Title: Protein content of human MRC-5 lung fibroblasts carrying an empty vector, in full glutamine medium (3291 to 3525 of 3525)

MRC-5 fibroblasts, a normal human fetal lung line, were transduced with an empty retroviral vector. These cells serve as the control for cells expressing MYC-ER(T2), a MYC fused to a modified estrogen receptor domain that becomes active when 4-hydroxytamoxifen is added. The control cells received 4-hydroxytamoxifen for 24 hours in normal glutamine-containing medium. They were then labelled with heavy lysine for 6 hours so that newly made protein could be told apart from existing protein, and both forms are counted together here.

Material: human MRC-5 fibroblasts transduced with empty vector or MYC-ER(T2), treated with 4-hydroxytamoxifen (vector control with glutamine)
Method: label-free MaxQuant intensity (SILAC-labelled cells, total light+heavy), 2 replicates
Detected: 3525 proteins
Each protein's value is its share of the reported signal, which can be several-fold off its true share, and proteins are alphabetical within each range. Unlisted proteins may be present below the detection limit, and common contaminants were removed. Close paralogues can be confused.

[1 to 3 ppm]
AKT3 – RAC-gamma serine/threonine-protein kinase [Q9Y243]
ANAPC5 – Anaphase-promoting complex subunit 5 [Q9UJX4]
ANKRD44 – Serine/threonine-protein phosphatase 6 regulatory ankyrin repeat subunit B [Q8N8A2]
ARFGEF2 – Brefeldin A-inhibited guanine nucleotide-exchange protein 2 [Q9Y6D5]
ARFIP2 – Arfaptin-2 [P53365]
ARMC6 – Armadillo repeat-containing protein 6 [Q6NXE6]
ASS1 – Argininosuccinate synthase [P00966]
ATP9A – Probable phospholipid-transporting ATPase IIA [O75110]
BLTP3B – Bridge-like lipid transfer protein family member 3B [A0JNW5]
BRD8 – Bromodomain-containing protein 8 [Q9H0E9]
C1orf198 – Uncharacterized protein C1orf198 [Q9H425]
CAMKK2 – Calcium/calmodulin-dependent protein kinase kinase 2 [Q96RR4]
CAND2 – Cullin-associated NEDD8-dissociated protein 2 [O75155]
CARS2 – Probable cysteine--tRNA ligase, mitochondrial [Q9HA77]
CDK7 – Cyclin-dependent kinase 7 [P50613]
CDR2L – Cerebellar degeneration-related protein 2-like [Q86X02]
CHMP4A – Charged multivesicular body protein 4a [Q9BY43]
CHMP7 – Charged multivesicular body protein 7 [Q8WUX9]
CPD – Carboxypeptidase D [O75976]
DHX57 – Putative ATP-dependent RNA helicase DHX57 [Q6P158]
DIS3L2 – DIS3-like exonuclease 2 [Q8IYB7]
ECD – Protein ecdysoneless homolog [O95905]
ERCC6L – DNA excision repair protein ERCC-6-like [Q2NKX8]
ERGIC1 – Endoplasmic reticulum-Golgi intermediate compartment protein 1 [Q969X5]
FAM177A1 – Protein FAM177A1 [Q8N128]
FXN – Frataxin, mitochondrial [Q16595]
GLE1 – mRNA export factor GLE1 [Q53GS7]
GPAT3 – Glycerol-3-phosphate acyltransferase 3 [Q53EU6]
GPRASP2 – G-protein coupled receptor-associated sorting protein 2 [Q96D09]
HAUS6 – HAUS augmin-like complex subunit 6 [Q7Z4H7]
IMPDH1 – Inosine-5'-monophosphate dehydrogenase 1 [P20839]
INPP4B – Inositol polyphosphate 4-phosphatase type II [O15327]
INTS12 – Integrator complex subunit 12 [Q96CB8]
IPO11 – Importin-11 [Q9UI26]
IRAK1 – Interleukin-1 receptor-associated kinase 1 [P51617]
IRAK4 – Interleukin-1 receptor-associated kinase 4 [Q9NWZ3]
KNOP1 – Lysine-rich nucleolar protein 1 [Q1ED39]
MAP3K7 – Mitogen-activated protein kinase kinase kinase 7 [O43318]
METTL3 – N(6)-adenosine-methyltransferase catalytic subunit METTL3 [Q86U44]
MLEC – Malectin [Q14165]
MOSPD2 – Motile sperm domain-containing protein 2 [Q8NHP6]
MRGBP – MRG/MORF4L-binding protein [Q9NV56]
MRPL39 – Large ribosomal subunit protein mL39 [Q9NYK5]
MRPL41 – Large ribosomal subunit protein mL41 [Q8IXM3]
MTHFD1L – Monofunctional C1-tetrahydrofolate synthase, mitochondrial [Q6UB35]
MTR – Methionine synthase [Q99707]
NCBP3 – Nuclear cap-binding protein subunit 3 [Q53F19]
NCOR1 – Nuclear receptor corepressor 1 [O75376]
NDUFA7 – NADH dehydrogenase [ubiquinone] 1 alpha subcomplex subunit 7 [O95182]
NOP53 – Ribosome biogenesis protein NOP53 [Q9NZM5]
NUDCD2 – NudC domain-containing protein 2 [Q8WVJ2]
NUP42 – Nucleoporin NUP42 [O15504]
P3H3 – Prolyl 3-hydroxylase 3 [Q8IVL6]
PANK4 – 4'-phosphopantetheine phosphatase [Q9NVE7]
PARD3 – Partitioning defective 3 homolog [Q8TEW0]
PARP12 – Protein mono-ADP-ribosyltransferase PARP12 [Q9H0J9]
PCID2 – PCI domain-containing protein 2 [Q5JVF3]
PHF3 – PHD finger protein 3 [Q92576]
POLB – DNA polymerase beta [P06746]
POLR1C – DNA-directed RNA polymerases I and III subunit RPAC1 [O15160]
POMP – Proteasome maturation protein [Q9Y244]
PPP1R13L – RelA-associated inhibitor [Q8WUF5]
PRCC – Proline-rich protein PRCC [Q92733]
PRKCI – Protein kinase C iota type [P41743]
PSMB10 – Proteasome subunit beta type-10 [P40306]
PSTPIP2 – Proline-serine-threonine phosphatase-interacting protein 2 [Q9H939]
QTRT1 – Queuine tRNA-ribosyltransferase catalytic subunit 1 [Q9BXR0]
RALBP1 – RalA-binding protein 1 [Q15311]
RBBP6 – E3 ubiquitin-protein ligase RBBP6 [Q7Z6E9]
RIF1 – Telomere-associated protein RIF1 [Q5UIP0]
RIOK1 – Serine/threonine-protein kinase RIO1 [Q9BRS2]
RLIG1 – RNA ligase 1 [Q8N999]
RRP36 – Ribosomal RNA processing protein 36 homolog [Q96EU6]
SCRIB – Protein scribble homolog [Q14160]
SLC12A2 – Solute carrier family 12 member 2 [P55011]
SLFN11/SLFN13 – Schlafen family member 11 [Q7Z7L1]
SRPK2 – SRSF protein kinase 2 [P78362]
SSNA1 – Microtubule nucleation factor SSNA1 [O43805]
STK25 – Serine/threonine-protein kinase 25 [O00506]
TATDN1 – Deoxyribonuclease TATDN1 [Q6P1N9]
TBXAS1 – Thromboxane-A synthase [P24557]
TOMM20 – Mitochondrial import receptor subunit TOM20 homolog [Q15388]
TRAPPC1 – Trafficking protein particle complex subunit 1 [Q9Y5R8]
UEVLD – Ubiquitin-conjugating enzyme E2 variant 3 [Q8IX04]
UTP25 – U3 small nucleolar RNA-associated protein 25 homolog [Q68CQ4]
VAMP4 – Vesicle-associated membrane protein 4 [O75379]
WLS – Protein wntless homolog [Q5T9L3]
YTHDC2 – 3'-5' RNA helicase YTHDC2 [Q9H6S0]
YY1/YY2 – Transcriptional repressor protein YY1 [P25490]
ZWINT – Outer kinetochore KNL1 complex subunit ZWINT [O95229]

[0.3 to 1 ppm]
ABCF3 – ATP-binding cassette sub-family F member 3 [Q9NUQ8]
ACAA2 – 3-ketoacyl-CoA thiolase, mitochondrial [P42765]
ACADSB – Short/branched chain specific acyl-CoA dehydrogenase, mitochondrial [P45954]
APPL1 – DCC-interacting protein 13-alpha [Q9UKG1]
ARAF – Serine/threonine-protein kinase A-Raf [P10398]
ARHGEF17 – Rho guanine nucleotide exchange factor 17 [Q96PE2]
ARID1A – AT-rich interactive domain-containing protein 1A [O14497]
ARID4B – AT-rich interactive domain-containing protein 4B [Q4LE39]
ARMCX2 – Armadillo repeat-containing X-linked protein 2 [Q7L311]
ATE1 – Arginyl-tRNA--protein transferase 1 [O95260]
ATP13A1 – Endoplasmic reticulum transmembrane helix translocase [Q9HD20]
BECN1 – Beclin-1 [Q14457]
BIRC5 – Baculoviral IAP repeat-containing protein 5 [O15392]
BPTF – Nucleosome-remodeling factor subunit BPTF [Q12830]
C18orf21 – UPF0711 protein C18orf21 [Q32NC0]
CALB2 – Calretinin [P22676]
CALCOCO1 – Calcium-binding and coiled-coil domain-containing protein 1 [Q9P1Z2]
CCNA2 – Cyclin-A2 [P20248]
CEP78 – Centrosomal protein of 78 kDa [Q5JTW2]
CFAP36 – Cilia- and flagella-associated protein 36 [Q96G28]
CHD3 – Chromodomain-helicase-DNA-binding protein 3 [Q12873]
CHID1 – Chitinase domain-containing protein 1 [Q9BWS9]
CIAO3/NARF – Cytosolic iron-sulfur assembly component 3 [Q9H6Q4]
CKAP2 – Cytoskeleton-associated protein 2 [Q8WWK9]
CLPTM1L – Lipid scramblase CLPTM1L [Q96KA5]
CMC1 – COX assembly mitochondrial protein homolog [Q7Z7K0]
CMSS1 – Protein CMSS1 [Q9BQ75]
COG6 – Conserved oligomeric Golgi complex subunit 6 [Q9Y2V7]
COL5A2 – Collagen alpha-2(V) chain [P05997]
CPNE7 – Copine-7 [Q9UBL6]
CTDSPL2 – CTD small phosphatase-like protein 2 [Q05D32]
DAP3 – Small ribosomal subunit protein mS29 [P51398]
DDX10 – Probable ATP-dependent RNA helicase DDX10 [Q13206]
DDX20 – Probable ATP-dependent RNA helicase DDX20 [Q9UHI6]
DHODH – Dihydroorotate dehydrogenase (quinone), mitochondrial [Q02127]
ENPP1 – Ectonucleotide pyrophosphatase/phosphodiesterase family member 1 [P22413]
EXOG – Nuclease EXOG, mitochondrial [Q9Y2C4]
FANCD2 – Fanconi anemia group D2 protein [Q9BXW9]
FARP1 – FERM, ARHGEF and pleckstrin domain-containing protein 1 [Q9Y4F1]
FSAF1 – 40S small subunit processome assembly factor 1 [Q8NDD1]
GABPB1 – GA-binding protein subunit beta-1 [Q06547]
GHITM – Growth hormone-inducible transmembrane protein [Q9H3K2]
GNG5 – Guanine nucleotide-binding protein G(I)/G(S)/G(O) subunit gamma-5 [P63218]
GPD1L – Glycerol-3-phosphate dehydrogenase 1-like protein [Q8N335]
GTF2H2C/GTF2H2 – General transcription factor IIH subunit 2-like protein [Q6P1K8]
GTF3C4 – General transcription factor 3C polypeptide 4 [Q9UKN8]
HAUS7 – HAUS augmin-like complex subunit 7 [Q99871]
HK2 – Hexokinase-2 [P52789]
HMGN4 – High mobility group nucleosome-binding domain-containing protein 4 [O00479]
HTATIP2 – Protein HTATIP2 [Q9BUP3]
IGBP1 – Immunoglobulin-binding protein 1 [P78318]
IQSEC1 – IQ motif and SEC7 domain-containing protein 1 [Q6DN90]
ISY1 – Pre-mRNA-splicing factor ISY1 homolog [Q9ULR0]
KAT8 – Histone acetyltransferase KAT8 [Q9H7Z6]
KATNAL1 – Katanin p60 ATPase-containing subunit A-like 1 [Q9BW62]
KATNB1 – Katanin p80 WD40 repeat-containing subunit B1 [Q9BVA0]
KIF1B/KIF1A – Kinesin-like protein KIF1B [O60333]
LRCH3 – DISP complex protein LRCH3 [Q96II8]
LRWD1 – Leucine-rich repeat and WD repeat-containing protein 1 [Q9UFC0]
LTBP1 – Latent-transforming growth factor beta-binding protein 1 [Q14766]
LZTR1 – Leucine-zipper-like transcriptional regulator 1 [Q8N653]
MACROH2A2 – Core histone macro-H2A.2 [Q9P0M6]
MAP7D3 – MAP7 domain-containing protein 3 [Q8IWC1]
METTL13 – eEF1A lysine and N-terminal methyltransferase [Q8N6R0]
MICALL1 – MICAL-like protein 1 [Q8N3F8]
MRPS6 – Small ribosomal subunit protein bS6m [P82932]
MSI2 – RNA-binding protein Musashi homolog 2 [Q96DH6]
MT1E/MT1M – Metallothionein-1E [P04732]
MTMR1 – Phosphatidylinositol-3-phosphate phosphatase MTMR1 [Q13613]
MTX3 – Metaxin-3 [Q5HYI7]
NCDN – Neurochondrin [Q9UBB6]
NCOA5 – Nuclear receptor coactivator 5 [Q9HCD5]
NDUFAF4 – NADH dehydrogenase [ubiquinone] 1 alpha subcomplex assembly factor 4 [Q9P032]
NFAT5 – Nuclear factor of activated T-cells 5 [O94916]
NGDN – Neuroguidin [Q8NEJ9]
NHERF2 – Na(+)/H(+) exchange regulatory cofactor NHE-RF2 [Q15599]
NIPBL – Nipped-B-like protein [Q6KC79]
NOP9 – Nucleolar protein 9 [Q86U38]
NUDT15 – Nucleotide triphosphate diphosphatase NUDT15 [Q9NV35]
NUSAP1 – Nucleolar and spindle-associated protein 1 [Q9BXS6]
ORC3 – Origin recognition complex subunit 3 [Q9UBD5]
PAM16 – Mitochondrial import inner membrane translocase subunit TIM16 [Q9Y3D7]
PEX19/DCAF8 – Peroxisomal biogenesis factor 19 [P40855]
PEX3 – Peroxisomal biogenesis factor 3 [P56589]
PHC3/PHC2 – Polyhomeotic-like protein 3 [Q8NDX5]
PIR – Pirin [O00625]
POSTN – Periostin [Q15063]
PPP4R3B – Serine/threonine-protein phosphatase 4 regulatory subunit 3B [Q5MIZ7]
PREPL – Prolyl endopeptidase-like [Q4J6C6]
PYROXD1 – Pyridine nucleotide-disulfide oxidoreductase domain-containing protein 1 [Q8WU10]
RAB2B – Ras-related protein Rab-2B [Q8WUD1]
RBM34 – RNA-binding protein 34 [P42696]
RING1 – E3 ubiquitin-protein ligase RING1 [Q06587]
RND3 – Rho-related GTP-binding protein RhoE [P61587]
RNF2 – E3 ubiquitin-protein ligase RING2 [Q99496]
RNF25 – E3 ubiquitin-protein ligase RNF25 [Q96BH1]
SBNO1 – Protein strawberry notch homolog 1 [A3KN83]
SCAF11 – Protein SCAF11 [Q99590]
SELENOF – Selenoprotein F [O60613]
SENP1 – Sentrin-specific protease 1 [Q9P0U3]
SIL1 – Nucleotide exchange factor SIL1 [Q9H173]
SLC25A22 – Mitochondrial glutamate carrier 1 [Q9H936]
SLC9A1 – Sodium/hydrogen exchanger 1 [P19634]
SLIRP – SRA stem-loop-interacting RNA-binding protein, mitochondrial [Q9GZT3]
SLU7 – Pre-mRNA-splicing factor SLU7 [O95391]
SMAP2 – Stromal membrane-associated protein 2 [Q8WU79]
SMG1 – Serine/threonine-protein kinase SMG1 [Q96Q15]
SMG6 – Telomerase-binding protein EST1A [Q86US8]
SRR – Serine racemase [Q9GZT4]
STRN – Striatin [O43815]
STX16 – Syntaxin-16 [O14662]
STX4 – Syntaxin-4 [Q12846]
TBC1D4 – TBC1 domain family member 4 [O60343]
TDRP – Testis development-related protein [Q86YL5]
TEAD3/TEAD1/TEAD4/… – Transcriptional enhancer factor TEF-5 [Q99594]
TERF2 – Telomeric repeat-binding factor 2 [Q15554]
TERF2IP – Telomeric repeat-binding factor 2-interacting protein 1 [Q9NYB0]
THOC3 – THO complex subunit 3 [Q96J01]
TIMMDC1 – Complex I assembly factor TIMMDC1, mitochondrial [Q9NPL8]
TNRC6B – Trinucleotide repeat-containing gene 6B protein [Q9UPQ9]
TRAP1 – Heat shock protein 75 kDa, mitochondrial [Q12931]
TRAPPC4 – Trafficking protein particle complex subunit 4 [Q9Y296]
TRMT1L – tRNA (guanine(27)-N(2))-dimethyltransferase [Q7Z2T5]
TRMT2A – tRNA (uracil-5-)-methyltransferase homolog A [Q8IZ69]
TRUB1 – Pseudouridylate synthase TRUB1 [Q8WWH5]
TSC2 – Tuberin [P49815]
TTC38 – Tetratricopeptide repeat protein 38 [Q5R3I4]
TXLNG – Gamma-taxilin [Q9NUQ3]
UBR1 – E3 ubiquitin-protein ligase UBR1 [Q8IWV7]
UBR5 – E3 ubiquitin-protein ligase UBR5 [O95071]
URGCP – Up-regulator of cell proliferation [Q8TCY9]
USP22/USP27X – Ubiquitin carboxyl-terminal hydrolase 22 [Q9UPT9]
USP25 – Ubiquitin carboxyl-terminal hydrolase 25 [Q9UHP3]
VPS51 – Vacuolar protein sorting-associated protein 51 homolog [Q9UID3]
WDHD1 – WD repeat and HMG-box DNA-binding protein 1 [O75717]
WDR45B – WD repeat domain phosphoinositide-interacting protein 3 [Q5MNZ6]
WDR48 – WD repeat-containing protein 48 [Q8TAF3]
WDR74 – WD repeat-containing protein 74 [Q6RFH5]
YES1 – Tyrosine-protein kinase Yes [P07947]
ZC3HAV1L – Zinc finger CCCH-type antiviral protein 1-like [Q96H79]
ZMYM4 – Zinc finger MYM-type protein 4 [Q5VZL5]
ZNF668 – Zinc finger protein 668 [Q96K58]

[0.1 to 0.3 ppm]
H2AX/H2AC1 – Histone H2AX [P16104]
RRP8 – Ribosomal RNA-processing protein 8 [O43159]
TANGO6 – Transport and Golgi organization protein 6 homolog [Q9C0B7]